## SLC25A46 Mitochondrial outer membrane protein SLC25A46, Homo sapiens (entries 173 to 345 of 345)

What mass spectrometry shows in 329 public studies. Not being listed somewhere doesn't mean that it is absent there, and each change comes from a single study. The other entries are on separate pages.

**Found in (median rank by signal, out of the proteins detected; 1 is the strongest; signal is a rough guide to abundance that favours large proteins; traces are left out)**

- NCI-H292 cells — #4100 of 6000 (1 study)
- Calu-3 cells (Homo sapiens with Severe acute respiratory syndrome coronavirus 2) — #4600 of 7400 (3 studies, 3400 to 4700)
- giant cell tumor of bone cells — #4500 of 7000 (1 study)
- K562 cells — #4800 of 7900 (6 studies, 3100 to 5500)
- MV4-11 cells — #4900 of 8400 (2 studies, 3600 to 6200)
- OV81.2 cells — #4600 of 7200 (1 study)
- GP2d cells — #4400 of 6700 (1 study)
- SK-MEL-28 cells — #5700 of 11000 (1 study)
- colorectal tumor — #5500 of 10000 (1 study)
- Caco-2 cells (Homo sapiens with Severe acute respiratory syndrome coronavirus 2) — #4700 of 7400 (1 study)
- skin tumor — #4400 of 6500 (1 study)
- glioblastoma — #5000 of 8300 (2 studies, 3400 to 6700)
- A375 cells — #5000 of 8000 (2 studies, 4500 to 5400)
- T-ALL cells — #4800 of 7500 (1 study)
- ARPE-19 cells — #5000 of 8300 (1 study)
- AsPC-1 cells — #4600 of 6700 (1 study)
- T47D cells — #4700 of 6900 (1 study)
- lung — #5600 of 9800 (2 studies, 5400 to 5800)
- PSN1 cells — #5400 of 8900 (1 study)
- HEK293 cells — #5100 of 8100 (6 studies, 4100 to 5700)
- embryoid bodies — #5400 of 9000 (1 study)
- WM239A cells — #4900 of 7200 (1 study)
- HAP1 cells — #4900 of 7200 (3 studies, 4800 to 6500)
- iPSC-derived macrophages — #5500 of 9100 (1 study)
- embryonic stem cells — #5200 of 8100 (2 studies, 4700 to 5700)
- NCI-H929 cells — #5400 of 8500 (1 study)
- SW1463 cells — #5400 of 8600 (1 study)
- Huh7 cells (Homo sapiens with Severe acute respiratory syndrome coronavirus 2) — #5100 of 7600 (1 study)
- Huh7 cells — #5000 of 7400 (5 studies, 4200 to 5500)
- HepG2 cells — #5300 of 8200 (7 studies, 2800 to 6300)
- NALM-6 cells — #5300 of 8100 (1 study)
- IMR-90 cells — #5100 of 7500 (1 study)
- HaCaT cells — #5700 of 9000 (2 studies, 5400 to 5900)
- SU.86.86 cells — #5300 of 7900 (1 study)
- kidney tubular epithelial cells — #5800 of 9200 (1 study)
- glioma stem cells — #5600 of 8500 (2 studies, 4700 to 6500)
- SEM cells — #5500 of 8100 (1 study)
- BT-20 cells — #5600 of 8100 (1 study)
- liver endothelial cells — #5700 of 8400 (1 study)
- cardiac endothelial cells — #5700 of 8400 (1 study)
- HEK293T cells — #5800 of 8600 (5 studies, 4900 to 6500)
- head and neck squamous cell carcinoma tumor — #6100 of 9200 (1 study)
- blood outgrowth endothelial cells — #5800 of 8300 (1 study)
- SNU-C5 cells (Homo sapiens with Escherichia coli) — #6100 of 9100 (1 study)
- HCT116 cells — #7300 of 11000 (1 study)
- MDA-MB-468 cells — #7300 of 11000 (1 study)
- LS180 cells — #7400 of 11000 (1 study)

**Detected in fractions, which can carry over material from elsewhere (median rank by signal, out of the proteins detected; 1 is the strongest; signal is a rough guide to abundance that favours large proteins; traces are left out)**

- MOLM-13 cells, mitochondria — #560 of 2100 (1 study)
- angular gyrus, Sarkosyl-soluble fraction — #1000 of 4000 (1 study)
- glioblastoma cells, mitochondria-associated membranes — #1600 of 7500 (1 study)

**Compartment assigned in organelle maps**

- mitochondrion — NCI-H1568 cells, NCI-H1975 cells, NCI-H2009 cells, NCI-H727 cells, Flp-In 293 cells, MRC-5 cells, HFFF2 cells, fibroblasts, liver, HEK293 cells, SGBS adipocytes, THP-1 cells, iNeurons

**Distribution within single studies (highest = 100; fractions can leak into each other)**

- HCC1954 cells 100, BT-549 cells 96, SK-BR-3 cells 77, LCC2 cells 76, down to HCC1937 cells 55
- hepatocytes 100, Kupffer cells 15, hepatic stellate cells 8, liver sinusoidal endothelial cells 2
- COG-LL-355h cells 100, COG-LL-394h cells 95, COG-LL-402h cells 91, TALL-104 cells 87, down to MOLT-16 cells 34
- iPSC-derived endothelial cells 100, HUVEC 81, induced pluripotent stem cells 20
- SK-N-AS cells 100, Jurkat cells 73, CAL-33 cells 44, HEK293T cells 35
- adipocytes 100, white adipose tissue 77, stromal vascular fraction 45
- fractions of MDA-MB-231 cells: motile vesicles 100, blebbisomes 61, large extracellular vesicles 34

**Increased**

- gefitinib (48 h) vs untreated, both with BCL6 siRNA [human A431 epidermoid carcinoma cells]: 1.3x (n=3)
- osteogenic induction for 14 days vs growth medium (day 0), mock control cells [human ASC/TERT1 adipose-derived mesenchymal stem cells carrying an empty vector]: 2.3x (n=3)
- adipogenic differentiation (14 days) vs undifferentiated [human bone marrow-derived mesenchymal stromal cells expanded in culture]: 4x (n=5)
- day 25 vs day 0 of differentiation [human cerebral organoids derived from stem cells]: 1.9x (n=4)
- day 43 vs day 0 of differentiation [human cerebral organoids derived from stem cells]: 2x (n=4)
- day 70 vs day 0 of differentiation [human cerebral organoids derived from stem cells]: 2.5x (n=4)
- day 120 vs day 0 of differentiation [human cerebral organoids derived from stem cells]: 2.5x (n=4)
- cortical organoids (IDMA medium) vs undifferentiated iPSCs [10-week cortical organoids differentiated from human induced pluripotent stem cells vs human induced pluripotent stem cells (UCLiOO017-A-1 line)]: 2x (n=3)
- STM METTL3 inhibitor vs DMSO [cultured human cells]: 1.5x (n=4)
- 14 days of differentiation (PBS) vs undifferentiated [human neural stem cells differentiated in culture for 14 days vs human neural stem cells in culture]: 2.5x (n=3)
- rosiglitazone vs solvent control [adipocytes differentiated in culture from stromal vascular fraction cells of human subcutaneous adipose tissue]: 1.9x (n=7)
- Sendai virus (4 h) vs uninfected [human fibroblast cells]: 1.3x (n=2)
- Sendai virus (6 h) vs uninfected [human fibroblast cells]: 1.4x (n=2)
- YRDC knockdown vs control knockdown, both in high threonine medium [human GSC456 glioblastoma stem cells]: 1.4x (n=4)
- CB093 (24 h) vs DMSO [human HCT-116 colon cancer cells]: 2.3x (n=4)
- ATP5F1B knockout vs wild type [human HEK293 cells]: 1.6x (n=3)
- hypoxia (1% O2, 1 week) vs normoxia (21% O2) [human HEK293 wild-type cells]: 1.9x (n=3)
- chronic heat stress 39 °C for 4 days vs 37 °C, Hsp90β knockout [human HEK293T cells]: 1.7x (n=3)
- 10 µM DUBTAC A1 (48 h) vs DMSO [human Huh7 cells]: 1.5x (n=3)
- induced hepatocytes vs iPSCs, both control [induced hepatocytes differentiated from human iPSCs in culture vs human induced pluripotent stem cells]: 1.7x (n=5)
- Ngn2-induced neurons (18 days) vs hiPSCs [human hiPSC-derived Ngn2-induced neurons vs human hiPSCs]: 21x (n=2)
- day 2 vs day 0 of neuronal differentiation [H9 human embryonic stem cells differentiating into induced neurons by NGN2 induction]: 1.4x (n=2)
- day 4 vs day 0 of neuronal differentiation [H9 human embryonic stem cells differentiating into induced neurons by NGN2 induction]: 2x (n=2)
- day 6 vs day 0 of neuronal differentiation [H9 human embryonic stem cells differentiating into induced neurons by NGN2 induction]: 2.2x (n=2)
- day 8 vs day 0 of neuronal differentiation [H9 human embryonic stem cells differentiating into induced neurons by NGN2 induction]: 2.6x (n=2); this study has 2 more such comparisons
- day 7 of neuronal induction vs undifferentiated iPSCs [human iPSC-derived cells carrying doxycycline-inducible NGN2, cultured feeder-free]: 3.2x (n=3)
- day 14 of neuronal induction vs undifferentiated iPSCs [human iPSC-derived cells carrying doxycycline-inducible NGN2, cultured feeder-free]: 4.5x (n=3)
- day 60 vs day 5 of maturation, wild type [human iPSC-derived cardiomyocytes]: quantified only in WT day 60 flat (n=3)
- day 60 vs day 5 of maturation, cTnC D65A mutant [human iPSC-derived cardiomyocytes]: quantified only in D65A day 60 flat (n=3)
- iPSC-derived endothelial cells (day 21) vs undifferentiated iPSCs [human iPSC-derived endothelial cells vs human induced pluripotent stem cells]: 4.9x (n=3)
- day 3 of neuronal differentiation vs undifferentiated iPSCs [human KOLF2.1J iPSCs differentiated into neurons in culture]: 1.5x (n=5)
- day 7 of neuronal differentiation vs undifferentiated iPSCs [human KOLF2.1J iPSCs differentiated into neurons in culture]: 3.8x (n=5)
- day 10 of neuronal differentiation vs undifferentiated iPSCs [human KOLF2.1J iPSCs differentiated into neurons in culture]: 2.1x (n=5)
- day 14 of neuronal differentiation vs undifferentiated iPSCs [human KOLF2.1J iPSCs differentiated into neurons in culture]: 2x (n=5); this study has 2 more such comparisons
- day 21 of differentiation vs day 0 iPSCs [human Ff-I01 iPSCs differentiated into hepatocyte-like cells in 2D culture]: 3.1x (n=3)
- basal-out suspension culture vs Matrigel culture, both in differentiation medium for 6 days [human jejunal enteroids derived from adult stem cells]: 1.9x (n=4)
- apical-out suspension culture vs Matrigel culture, both in differentiation medium for 6 days [human jejunal enteroids derived from adult stem cells]: 2.8x (n=4)
- differentiation day 1 (24 h) vs proliferating myoblasts (day -1) [immortalized human KM155C25 skeletal muscle satellite cells]: 1.3x (n=3)
- differentiation day 2 (48 h) vs proliferating myoblasts (day -1) [immortalized human KM155C25 skeletal muscle satellite cells]: 1.5x (n=3)
- differentiation day 3 (72 h) vs proliferating myoblasts (day -1) [immortalized human KM155C25 skeletal muscle satellite cells]: 1.5x (n=3)
- differentiation day 4 (96 h) vs proliferating myoblasts (day -1) [immortalized human KM155C25 skeletal muscle satellite cells]: 1.5x (n=3)
- CL1-5 cell line vs CL1-0 cell line [membrane proteins from human lung adenocarcinoma cell lines]: quantified only in CL1-5 (n=3)
- tamoxifen-resistant (TAMR) vs parental, both serum-starved and unstimulated [human MCF7 breast cancer cells]: 2.5x (n=3)
- tamoxifen-resistant (TAMR) cells with 4-hydroxytamoxifen vs parental cells in normal medium [human MCF7 breast cancer cells]: 2.5x (n=3)
- palbociclib (7 days) vs DMSO, in serum-containing medium [human MDA-MB-231 breast cancer cells]: 1.4x (n=2)
- palbociclib (7 days) vs DMSO, serum-free medium for the last 24 h [human MDA-MB-231 breast cancer cells]: 1.4x (n=3)
- IGF1 supplementation vs none, day 3 of differentiation [primary human myotubes differentiated in culture from skeletal muscle myoblasts in serum-free medium]: 3x (n=4)
- IGF1 supplementation vs none, day 5 of differentiation [primary human myotubes differentiated in culture from skeletal muscle myoblasts in serum-free medium]: 2.5x (n=4)
- IGF1 supplementation vs none, day 7 of differentiation [primary human myotubes differentiated in culture from skeletal muscle myoblasts in serum-free medium]: 2.1x (n=4)
- IGF1 supplementation vs none, day 8 of differentiation [primary human myotubes differentiated in culture from skeletal muscle myoblasts in serum-free medium]: 1.8x (n=4); this study has 4 more such comparisons
- DOT1L inhibitor plus EZH2 inhibitor vs DMSO [human OCI-Ly8 diffuse large B cell lymphoma cells]: 3.5x (n=4)
- day 8 vs day 0 of neuronal induction, 2D culture [human ReNcell neural stem cells differentiated into neurons]: 1.6x (n=2)
- day 18 vs day 0 of neuronal induction, 2D culture [human ReNcell neural stem cells differentiated into neurons]: 1.6x (n=2)
- day 3 vs day 0 of neuronal induction, 3D culture [human ReNcell neural stem cells differentiated into neurons]: 1.7x (n=2)
- day 8 vs day 0 of neuronal induction, 3D culture [human ReNcell neural stem cells differentiated into neurons]: 2x (n=2)
- day 18 vs day 0 of neuronal induction, 3D culture [human ReNcell neural stem cells differentiated into neurons]: 2.2x (n=2)
- palbociclib 6 days vs 2 days [human RPE1 cells arrested in G1 with palbociclib]: 1.4x (n=3)
- differentiated vs undifferentiated, wild type [human SH-SY5Y neuroblastoma cells]: 2.9x (n=3)
- differentiation for 10 days vs undifferentiated, wild type [human SH-SY5Y neuroblastoma cells]: 1.8x (n=3)
- EZH2 inhibitor vs DMSO [human SU-DHL-6 diffuse large B cell lymphoma cells]: 1.6x (n=4)
- PMA-differentiated M0 macrophages vs undifferentiated THP-1 monocytes [PMA-differentiated human THP-1 macrophages vs human THP-1 cells]: 2.8x (n=3)
- temozolomide for 6 days vs untreated [human U251 glioblastoma cells under continuous temozolomide treatment]: 3.3x (n=5)

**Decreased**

- 22Rv1 prostate cancer cells vs benign RWPE-1 cells, both in MEM [human 22Rv1 prostate cancer cells vs human RWPE-1 benign prostate epithelial cells]: 3.1x (n=3)
- SARS-CoV-2 infection vs mock [primary human brain astrocytes cultured from healthy cortical tissue]: 1.3x (n=3)
- EBV infection (2 days) vs uninfected [primary B cells isolated from human peripheral blood and cultured]: 1.6x (n=3)
- EBV infection (4 days) vs uninfected [primary B cells isolated from human peripheral blood and cultured]: 2.8x (n=3)
- EBV infection (7 days) vs uninfected [primary B cells isolated from human peripheral blood and cultured]: 2.7x (n=3)
- EBV infection (14 days) vs uninfected [primary B cells isolated from human peripheral blood and cultured]: 1.9x (n=3)
- EBV infection (28 days) vs uninfected [primary B cells isolated from human peripheral blood and cultured]: 1.9x (n=3)
- SARS-CoV-2 infection vs mock, both vehicle-treated [primary normal human bronchial epithelial cells (NHBE) grown in culture]: quantified only in mock vehicle (n=6)
- diclofenac plus interleukin-6 vs interleukin-6 alone [human HepG2 hepatoma cells]: 2.7x (n=3)
- acetaminophen vs DMSO vehicle [human HepG2 hepatoma cells]: 1.9x (n=3)
- diclofenac vs DMSO vehicle [human HepG2 hepatoma cells]: 7.5x (n=3)
- iPSC 201B7 vs parental dermal fibroblasts [human induced pluripotent stem cells 201B7 vs human dermal fibroblasts HDF1388 in culture]: 1.9x (n=3)
- chronic BRAF-inhibitor resistant vs parental, both DMSO-treated [human K029A melanoma cells]: 1.3x (n=3)
- LPS (1 h) vs untreated [human monocyte-derived dendritic cells differentiated in culture from blood monocytes]: 1.7x (n=5)
- β-boswellic acid (50 µM, 48 h) vs untreated [human PC-3 prostate cancer cells]: 1.9x (n=3)
- 10 µM TBBPA vs DMSO (8 days) [in vitro differentiated human SGBS adipocytes]: 1.6x (n=4)
- CDS2 knockout vs control sgRNA [human SK-MEL-2 melanoma cells]: 1.5x (n=4)
- semantic dementia vs non-demented controls [laser-microdissected grey matter of temporal cortex from human post-mortem brain]: 1.5x (n=22)

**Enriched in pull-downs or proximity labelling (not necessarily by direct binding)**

- NDUFA9 pull-down vs mitochondrial-targeted control, empty vector, DMSO [streptavidin pull-downs of mitochondrial fractions from human cultured cells expressing TurboID (BF) fusions]: 2.3x (n=3)
- wild-type envelope pull-down vs control pull-down [anti-FLAG pull-downs from human HaCaT keratinocytes expressing FLAG-tagged dengue virus envelope protein]: 4.4x (n=3)
- E273T envelope pull-down vs control pull-down [anti-FLAG pull-downs from human HaCaT keratinocytes expressing FLAG-tagged dengue virus envelope protein]: 6.4x (n=3)
- TOM20-miniTurbo BioID vs CPT1A-miniTurbo BioID control [streptavidin pull-downs of biotinylated proteins from human HCT116 cells expressing endogenous miniTurbo fusions]: 2.5x (n=2)
- anti-TOMM20 antibody vs control IgG [antibody-guided proximity-labeling pull-downs from human HEK293T cells]: 7.2x (n=3)
- TOMM22-FLAG pull-down vs empty vector pull-down, both after tBu-PhoX crosslinking [anti-FLAG pull-downs from mitochondria of human HEK293T cells]: quantified only in TOMM22-FLAG crosslinked (n=5)
- wild-type envelope pull-down vs control pull-down [anti-FLAG pull-downs from human Huh7 cells expressing FLAG-tagged dengue virus envelope protein]: quantified only in Huh7 WT E (n=3)
- E273T envelope pull-down vs control pull-down [anti-FLAG pull-downs from human Huh7 cells expressing FLAG-tagged dengue virus envelope protein]: quantified only in Huh7 E273T (n=3)
- probe PP-2 vs parent compound without probe [biotin-neutravidin enrichments of photo-crosslinked, clicked proteins from human SJSA-1 osteosarcoma cells]: quantified only in probe (n=4)
- PreM/M BioID vs negative control [BioID proximity-labelled proteins from human T-REx HEK293 cells]: 14x (n=3)
- APEX2-ULK1-K46I vs APEX2 alone, both tethered to mitochondria [APEX2 proximity-labelling streptavidin pull-downs from human U2OS Flp-In T-REx cells expressing mitochondria-anchored FRB-FIS1]: 2.9x (n=3)

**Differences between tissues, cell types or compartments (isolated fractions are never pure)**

- primary adipocytes vs stromal vascular fraction [Homo sapiens]: 2.1x higher (n=7)
- membrane/organelle fraction vs cytosol, resting cells [Homo sapiens CD4+ T cells]: 2.3x higher (n=3)
- hepatic stellate cells vs hepatocytes [Homo sapiens]: 8.7x lower (n=3)
- HUVECs vs iPSCs [Homo sapiens]: 3.9x higher (n=3)
- liver sinusoidal endothelial cells vs hepatocytes [Homo sapiens]: 58x lower (n=3)
- nucleus vs whole cell input [human neural stem cells]: 1.9x lower (n=4)
- islets vs exocrine tissue, non-pregnant [Homo sapiens]: 1.7x higher (n=6)
- whole adipose tissue vs stromal vascular fraction [Homo sapiens]: 1.8x higher (n=7)

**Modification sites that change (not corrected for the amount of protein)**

- S32 phosphorylation (Q96AG3): 2 µM rosiglitazone vs solvent control [differentiated human SGBS adipocytes at day 12]: 1.7x lower (n=4)
- S34 phosphorylation (Q96AG3): 10% serum (10 min) vs untreated [human DLD-1 cells]: 1.8x higher (n=4)
- S34 phosphorylation (Q96AG3): 10% serum (10 min) vs untreated [human HaCaT cells]: 2.8x higher (n=4)
- S34 phosphorylation (Q96AG3): 10% serum (10 min) vs untreated [human HepG2 cells]: 2.1x higher (n=4)
- S34 phosphorylation (Q96AG3): 10% serum (10 min) vs untreated [human ML-1 cells]: 2.5x higher (n=4)
- S34 phosphorylation (Q96AG3): hypoxia and glucose deprivation vs normoxia and glucose-replete [human T24 bladder cancer cells]: 2.8x higher (n=3)
- S61 phosphorylation (Q96AG3): cisplatin for 24 h vs untreated, V5 control cells [human OVCAR5 ovarian cancer cells]: quantified only in V5 cisplatin 24h (n=4)
- T35 phosphorylation (Q96AG3): CRP-XL (10 µg/ml, 5 min) vs resting [washed blood platelets from healthy adult volunteers]: 1.3x higher (n=5)
- T35 phosphorylation (Q96AG3): 2 µM rosiglitazone vs solvent control [differentiated human SGBS adipocytes at day 12]: 3.9x lower (n=4)
- T44 phosphorylation (Q96AG3): MRTX1257 (72 h) vs DMSO [human SW837 colorectal cancer cells]: 1.4x higher (n=4)
- T44 and/or T45 phosphorylation (Q96AG3): vvDD-IL2 vaccinia virus infection vs mock [human PANC-1 pancreatic carcinoma cells]: 1.7x higher (n=4)
- T44 and/or T45 phosphorylation (Q96AG3): IGF-1 (10 nM, 15 min) vs unstimulated [human SH-SY5Y neuroblastoma cells, serum-starved for 4 h]: 3.3x higher (n=6)
- T44 and/or T45 phosphorylation (Q96AG3): 1Ins analog (10 nM, 15 min) vs unstimulated [human SH-SY5Y neuroblastoma cells, serum-starved for 4 h]: 3.7x higher (n=6)
- T45 phosphorylation (Q96AG3): 10% serum (10 min) vs untreated [human HaCaT cells]: 1.5x higher (n=4)
- T45 phosphorylation (Q96AG3): 2 µM rosiglitazone vs solvent control [differentiated human SGBS adipocytes at day 12]: 9.9x higher (n=4)
- Y73 phosphorylation (Q96AG3): 10% serum (10 min) vs untreated [human BT-474 cells]: 1.8x higher (n=4)